**Metabolites identified across pooled tissues of the bushkiller vine Causonis japonica**

Causonis japonica, known as bushkiller, is a climbing vine of the grape family (Vitaceae) that is native to Asia and invasive elsewhere. Extracts from several of its tissues were analysed by liquid chromatography with tandem mass spectrometry and merged into a single reference set. Compounds were named by matching their fragmentation spectra to reference libraries, so the list is short and covers only some of the plant's chemistry.

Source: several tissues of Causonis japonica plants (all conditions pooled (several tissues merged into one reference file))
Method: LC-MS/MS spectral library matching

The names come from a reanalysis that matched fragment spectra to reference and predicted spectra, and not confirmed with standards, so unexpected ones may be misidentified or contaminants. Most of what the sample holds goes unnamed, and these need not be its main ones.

4-Oxododecanedioic acid
5'-Methylthioadenosine
Choline
FA 18:4;O
Methionine
N-Acetyltryptophan
Nicotinamide riboside

Most of the matches are common primary metabolites. Methionine and 5'-methylthioadenosine are linked through the methionine salvage cycle, which recycles the by-product of polyamine and ethylene synthesis in plants. Choline and nicotinamide riboside are a phospholipid head-group precursor and an NAD+ precursor, and each compound was matched in only a single run.